Proteins of mouse liver from floxed control mice in an NRF2 study [1-227 of 909]

These are whole livers from adult C57BL/6 mice carrying floxed NRF2 alleles without hepatocyte deletion, used as controls in work on how NRF1 and NRF2 defend the liver against cholesterol overload. Liver was extracted in urea and thiourea and measured by label-free mass spectrometry.

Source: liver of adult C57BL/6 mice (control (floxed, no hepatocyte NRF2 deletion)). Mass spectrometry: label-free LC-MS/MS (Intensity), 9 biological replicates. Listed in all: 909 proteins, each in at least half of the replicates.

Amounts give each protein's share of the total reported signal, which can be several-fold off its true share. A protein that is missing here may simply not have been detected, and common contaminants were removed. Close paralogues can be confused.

Carbamoyl-phosphate synthase [ammonia], mitochondrial (Cps1): 8.6%; Betaine--homocysteine S-methyltransferase 1 (Bhmt): 2.3%; Hemoglobin subunit beta-1 (Hbb-b1/Hbb-b2): 2%; Fructose-bisphosphate aldolase B (Aldob): 1.9%; ATP synthase F(1) complex catalytic subunit beta, mitochondrial (Atp5f1b): 1.6%; Argininosuccinate synthase (Ass1): 1.6%; Fatty acid-binding protein, liver (Fabp1): 1.5%; Fatty acid synthase (Fasn): 1.4%; Cytosolic 10-formyltetrahydrofolate dehydrogenase (Aldh1l1): 1.3%; Alcohol dehydrogenase 1 (Adh1): 1.2%; Carbonic anhydrase 3 (Ca3): 1.2%; Aldehyde dehydrogenase, mitochondrial (Aldh2): 1.2%; Glutathione S-transferase Mu 1 (Gstm1): 1.2%; Glutamate dehydrogenase 1, mitochondrial (Glud1): 1.1%; Albumin (Alb): 1.1%; Uricase (Uox): 1.1%; Hemoglobin subunit alpha (Hba): 1.1%; ATP synthase F(1) complex subunit alpha, mitochondrial (Atp5f1a): 1.1%; Catalase (Cat): 1%; Actin, cytoplasmic 1 (Actb): 0.98%; Arginase-1 (Arg1): 0.94%; Hydroxymethylglutaryl-CoA synthase, mitochondrial (Hmgcs2): 0.9%; Glyceraldehyde-3-phosphate dehydrogenase (Gapdh): 0.9%; 3-ketoacyl-CoA thiolase, mitochondrial (Acaa2): 0.89%; Aldehyde dehydrogenase 1A1 (Aldh1a1): 0.79%; Adenosylhomocysteinase (Ahcy): 0.77%; Sterol carrier protein 2 (Scp2): 0.71%; Regucalcin (Rgn): 0.7%; Pyruvate carboxylase, mitochondrial (Pc): 0.67%; Glutathione S-transferase A3 (Gsta3): 0.66%.
Fructose-1,6-bisphosphatase 1 (Fbp1): 0.66%; Glycogen phosphorylase, liver form (Pygl): 0.65%; Glutathione S-transferase P 1 (Gstp1/Gstp2): 0.64%; Sarcosine dehydrogenase, mitochondrial (Sardh): 0.63%; Peroxiredoxin-1 (Prdx1): 0.62%; Sorbitol dehydrogenase (Sord): 0.61%; Triokinase/FMN cyclase (Tkfc): 0.61%; 4-hydroxyphenylpyruvate dioxygenase (Hpd): 0.6%; 3-ketoacyl-CoA thiolase B, peroxisomal (Acaa1b): 0.59%; Elongation factor 1-alpha 1 (Eef1a1): 0.58%; Protein disulfide-isomerase (P4hb): 0.58%; Peroxisomal acyl-coenzyme A oxidase 1 (Acox1): 0.55%; Peroxiredoxin-6 (Prdx6): 0.55%; Aspartate aminotransferase, mitochondrial (Got2): 0.54%; Selenium-binding protein 2 (Selenbp2): 0.52%; Carboxylesterase 1D (Ces1d): 0.52%; Glycine N-methyltransferase (Gnmt): 0.49%; Heat shock protein HSP 90-beta (Hsp90ab1): 0.49%; Fumarylacetoacetase (Fah): 0.49%; L-lactate dehydrogenase A chain (Ldha): 0.47%; Alpha-enolase (Eno1): 0.47%; 60 kDa heat shock protein, mitochondrial (Hspd1): 0.44%; Peroxisomal bifunctional enzyme (Ehhadh): 0.44%; Electron transfer flavoprotein subunit alpha, mitochondrial (Etfa): 0.44%; Argininosuccinate lyase (Asl): 0.43%; Malate dehydrogenase, cytoplasmic (Mdh1): 0.43%; Bifunctional epoxide hydrolase 2 (Ephx2): 0.42%; Endoplasmic reticulum chaperone BiP (Hspa5): 0.41%; Heat shock cognate 71 kDa protein (Hspa8): 0.41%; Ornithine transcarbamylase, mitochondrial (Otc): 0.41%.
Keratin, type II cytoskeletal 8 (Krt8): 0.4%; Histone H2B type 1-P (Hist1h2bp/H2bc12/H2bc4/…): 0.39%; Histone H2A type 2-C (H2ac20/Hist2h2aa1): 0.39%; Microsomal glutathione S-transferase 1 (Mgst1): 0.39%; Isocitrate dehydrogenase [NADP] cytoplasmic (Idh1): 0.38%; Dimethylglycine dehydrogenase, mitochondrial (Dmgdh): 0.38%; Indolethylamine N-methyltransferase (Inmt): 0.38%; ADP/ATP translocase 2 (Slc25a5): 0.37%; Long-chain-fatty-acid--CoA ligase 1 (Acsl1): 0.37%; Histone H4 (H4c1): 0.37%; Trifunctional enzyme subunit alpha, mitochondrial (Hadha): 0.36%; Estradiol 17 beta-dehydrogenase 5 (Akr1c6): 0.36%; Malate dehydrogenase, mitochondrial (Mdh2): 0.35%; Glutathione peroxidase 1 (Gpx1): 0.34%; Peptidyl-prolyl cis-trans isomerase A (Ppia): 0.34%; Carboxylesterase 3A (Ces3a): 0.34%; S-adenosylmethionine synthase isoform type-1 (Mat1a): 0.33%; Electron transfer flavoprotein subunit beta (Etfb): 0.33%; Keratin, type I cytoskeletal 18 (Krt18): 0.32%; Tubulin beta-4B chain (Tubb4b/Tubb4a): 0.31%; Glutamine synthetase (Glul): 0.31%; D-dopachrome decarboxylase (Ddt): 0.3%; Maleylacetoacetate isomerase (Gstz1): 0.29%; Phosphoglycerate kinase 1 (Pgk1): 0.29%; ATP-citrate synthase (Acly): 0.29%; Methylmalonate-semialdehyde/malonate-semialdehyde dehydrogenase [acylating], mitochondrial (Aldh6a1): 0.28%; Triosephosphate isomerase (Tpi1): 0.27%; Tubulin alpha-1C chain (Tuba1c/Tuba8): 0.27%; Elongation factor 2 (Eef2): 0.26%; Homogentisate 1,2-dioxygenase (Hgd): 0.26%.
Superoxide dismutase [Cu-Zn] (Sod1): 0.26%, detected in 8 of 9; NADP-dependent malic enzyme (Me1): 0.25%; Pyruvate kinase PKLR (Pklr): 0.25%; Stress-70 protein, mitochondrial (Hspa9): 0.25%; Acyl-CoA-binding protein (Dbi): 0.25%, detected in 8 of 9; Urocanate hydratase (Uroc1): 0.24%; Acetyl-CoA acetyltransferase, mitochondrial (Acat1): 0.24%; Aspartate aminotransferase, cytoplasmic (Got1): 0.23%; Formimidoyltransferase-cyclodeaminase (Ftcd): 0.22%; Delta-1-pyrroline-5-carboxylate dehydrogenase, mitochondrial (Aldh4a1): 0.22%; Protein disulfide-isomerase A3 (Pdia3): 0.22%; Cytochrome c oxidase subunit 2 (Mtco2): 0.21%; Peroxisomal multifunctional enzyme type 2 (Hsd17b4): 0.21%; 3-hydroxyanthranilate 3,4-dioxygenase (Haao): 0.21%; 2-iminobutanoate/2-iminopropanoate deaminase (Rida): 0.21%; Thiosulfate sulfurtransferase (Tst): 0.21%; Endoplasmin (Hsp90b1): 0.2%; Hydroxyacyl-coenzyme A dehydrogenase, mitochondrial (Hadh): 0.2%; Succinate dehydrogenase [ubiquinone] flavoprotein subunit, mitochondrial (Sdha): 0.2%; Adenosine kinase (Adk): 0.2%; Acetyl-CoA acetyltransferase, cytosolic (Acat2): 0.2%; 2-aminomuconic semialdehyde dehydrogenase (Aldh8a1): 0.2%; Cytochrome b5 (Cyb5a): 0.19%, detected in 8 of 9; Transketolase (Tkt): 0.19%; Acyl-coenzyme A synthetase ACSM1, mitochondrial (Acsm1): 0.18%; Cytosol aminopeptidase (Lap3): 0.18%; Retinol dehydrogenase 7 (Rdh7): 0.18%; Phenylalanine-4-hydroxylase (Pah): 0.18%; Transitional endoplasmic reticulum ATPase (Vcp): 0.18%; Cytochrome c oxidase subunit 5A, mitochondrial (Cox5a): 0.18%.
Microsomal triglyceride transfer protein large subunit (Mttp): 0.17%; Serotransferrin (Tf): 0.17%; Flavin-containing monooxygenase 5 (Fmo5): 0.17%; ATP synthase peripheral stalk subunit OSCP, mitochondrial (Atp5po): 0.17%; SEC14-like protein 2 (Sec14l2): 0.16%; UDP-glucuronosyltransferase 2B17 (Ugt2b17): 0.16%; Cytochrome P450 2C29 (Cyp2c29): 0.16%; Electrogenic aspartate/glutamate antiporter SLC25A13, mitochondrial (Slc25a13): 0.16%; Alpha-aminoadipic semialdehyde dehydrogenase (Aldh7a1): 0.16%; C-1-tetrahydrofolate synthase, cytoplasmic (Mthfd1): 0.16%; 4-aminobutyrate aminotransferase, mitochondrial (Abat): 0.16%; Peroxiredoxin-5, mitochondrial (Prdx5): 0.16%; Alcohol dehydrogenase class-3 (Adh5): 0.16%; Cytochrome b-c1 complex subunit 1, mitochondrial (Uqcrc1): 0.16%; Carboxylesterase 1F (Ces1f): 0.15%; Dihydropteridine reductase (Qdpr): 0.15%; Glycerol-3-phosphate dehydrogenase [NAD(+)], cytoplasmic (Gpd1): 0.15%; Macrophage migration inhibitory factor (Mif): 0.15%; Glutaryl-CoA dehydrogenase, mitochondrial (Gcdh): 0.15%; Phosphoglucomutase-1 (Pgm1): 0.15%; Nucleoside diphosphate kinase B (Nme2): 0.15%; Aconitate hydratase, mitochondrial (Aco2): 0.14%; Calreticulin (Calr): 0.14%; Thioredoxin (Txn): 0.14%, detected in 7 of 9; Ketohexokinase (Khk): 0.14%; Medium-chain acyl-CoA ligase ACSF2, mitochondrial (Acsf2): 0.14%; NADH-cytochrome b5 reductase 3 (Cyb5r3): 0.13%; Enoyl-CoA hydratase, mitochondrial (Echs1): 0.13%; UTP--glucose-1-phosphate uridylyltransferase (Ugp2): 0.13%; Major urinary protein 1 (Mup1): 0.13%.
Serine hydroxymethyltransferase, cytosolic (Shmt1): 0.13%; Cytoplasmic aconitate hydratase (Aco1): 0.13%; Long-chain fatty acid transport protein 2 (Slc27a2): 0.13%; D-beta-hydroxybutyrate dehydrogenase, mitochondrial (Bdh1): 0.13%; Ornithine aminotransferase, mitochondrial (Oat): 0.13%; Cystathionine gamma-lyase (Cth): 0.13%; ATP synthase F(1) complex subunit gamma, mitochondrial (Atp5f1c): 0.13%; Trifunctional enzyme subunit beta, mitochondrial (Hadhb): 0.13%; Small ribosomal subunit protein uS2 (Rpsa): 0.12%; Succinate--CoA ligase [GDP-forming] subunit beta, mitochondrial (Suclg2): 0.12%; UDP-glucuronosyltransferase 1A1 (Ugt1a1): 0.12%; Phosphatidylethanolamine-binding protein 1 (Pebp1): 0.12%; Cytochrome P450 2D10 (Cyp2d10): 0.12%; Aldo-keto reductase family 1 member A1 (Akr1a1): 0.12%; Short-chain specific acyl-CoA dehydrogenase, mitochondrial (Acads): 0.12%; Adenylate kinase 2, mitochondrial (Ak2): 0.12%; ATP-binding cassette sub-family D member 3 (Abcd3): 0.12%; 2,4-dienoyl-CoA reductase [(3E)-enoyl-CoA-producing], mitochondrial (Decr1): 0.12%; Cytochrome P450 2E1 (Cyp2e1): 0.12%; Protein NDRG2 (Ndrg2): 0.12%; Clathrin heavy chain 1 (Cltc): 0.11%; Enoyl-CoA delta isomerase 1, mitochondrial (Eci1): 0.11%; 3-hydroxyacyl-CoA dehydrogenase type-2 (Hsd17b10): 0.11%; Protein NipSnap homolog 1 (Nipsnap1): 0.11%; Cytochrome P450 2D26 (Cyp2d26): 0.11%; Phosphoglycerate mutase 1 (Pgam1): 0.11%; Glucose-6-phosphate isomerase (Gpi): 0.11%; 14-3-3 protein zeta/delta (Ywhaz): 0.11%; 4-trimethylaminobutyraldehyde dehydrogenase (Aldh9a1): 0.11%; Cytochrome c oxidase subunit 4 isoform 1, mitochondrial (Cox4i1): 0.1%, detected in 8 of 9.
Aldo-keto reductase family 1 member D1 (Akr1d1): 0.1%; ATP synthase peripheral stalk subunit b, mitochondrial (Atp5pb): 0.1%, detected in 8 of 9; Aldehyde dehydrogenase family 3 member A2 (Aldh3a2): 0.1%; Beta-actin-like protein 2 (Actbl2): 0.1%, detected in 7 of 9; Small ribosomal subunit protein RACK1 (Rack1): 0.1%; Lactoylglutathione lyase (Glo1): 0.1%; 2-hydroxyacyl-CoA lyase 1 (Hacl1): 0.099%; Epoxide hydrolase 1 (Ephx1): 0.096%; Very long-chain specific acyl-CoA dehydrogenase, mitochondrial (Acadvl): 0.096%; Cytochrome b-c1 complex subunit 2, mitochondrial (Uqcrc2): 0.096%; Dihydropyrimidinase (Dpys): 0.096%; Apolipoprotein E (Apoe): 0.095%; Heterogeneous nuclear ribonucleoproteins A2/B1 (Hnrnpa2b1): 0.095%; 14-3-3 protein epsilon (Ywhae): 0.094%; Cytochrome c oxidase subunit 6B1 (Cox6b1): 0.094%; Long-chain specific acyl-CoA dehydrogenase, mitochondrial (Acadl): 0.094%; Alpha-actinin-4 (Actn4): 0.094%; Histone H3.3C (H3-5/H3-3a/H3c1): 0.093%, detected in 7 of 9; Cytochrome P450 2F2 (Cyp2f2): 0.092%; Fumarate hydratase, mitochondrial (Fh): 0.092%; Catechol O-methyltransferase (Comt): 0.091%; Histidine ammonia-lyase (Hal): 0.091%; Liver carboxylesterase 1 (Ces1): 0.09%; Large ribosomal subunit protein P2 (Rplp2): 0.089%; Succinate--CoA ligase [ADP/GDP-forming] subunit alpha, mitochondrial (Suclg1): 0.089%; Alpha-1-antitrypsin 1-3 (Serpina1c/Serpina1a): 0.088%; Small ribosomal subunit protein uS3 (Rps3): 0.088%; 10 kDa heat shock protein, mitochondrial (Hspe1): 0.088%; L-serine dehydratase/L-threonine deaminase (Sds): 0.088%; Alpha-aminoadipic semialdehyde synthase, mitochondrial (Aass): 0.086%.
Annexin A5 (Anxa5): 0.086%; Eukaryotic initiation factor 4A-I (Eif4a1): 0.086%; Amine oxidase [flavin-containing] B (Maob): 0.084%, detected in 8 of 9; Small ribosomal subunit protein eS7 (Rps7): 0.083%, detected in 8 of 9; Membrane-associated progesterone receptor component 1 (Pgrmc1): 0.083%; Medium-chain specific acyl-CoA dehydrogenase, mitochondrial (Acadm): 0.082%; Pyrethroid hydrolase Ces2a (Ces2a): 0.082%; Glutathione S-transferase kappa 1 (Gstk1): 0.082%; Myosin-9 (Myh9): 0.082%; Electron transfer flavoprotein-ubiquinone oxidoreductase, mitochondrial (Etfdh): 0.08%; Isochorismatase domain-containing protein 2A (Isoc2a): 0.079%; Alanine aminotransferase 1 (Gpt): 0.079%; Solute carrier family 25 member 3 (Slc25a3): 0.079%; Inorganic pyrophosphatase (Ppa1): 0.078%; S-formylglutathione hydrolase (Esd): 0.077%; Glycine N-acyltransferase (Glyat): 0.077%; Heat shock protein HSP 90-alpha (Hsp90aa1): 0.077%.

Carbamoyl-phosphate synthase 1 dominates, with betaine-homocysteine methyltransferase, aldolase B and argininosuccinate synthase among the next most abundant, as expected for hepatocytes. Haemoglobin reflects blood retained in the tissue.